Title: RNA helicase (ddx3b), Danio rerio [ENSDARP00000092924]

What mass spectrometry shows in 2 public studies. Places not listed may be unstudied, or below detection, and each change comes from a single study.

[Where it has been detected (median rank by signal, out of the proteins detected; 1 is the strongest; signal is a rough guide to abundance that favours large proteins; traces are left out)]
- embryo [#1200 of 7700 (1 study)]
- atrium [#1700 of 5300 (1 study)]
- ventricle [#1700 of 5000 (1 study)]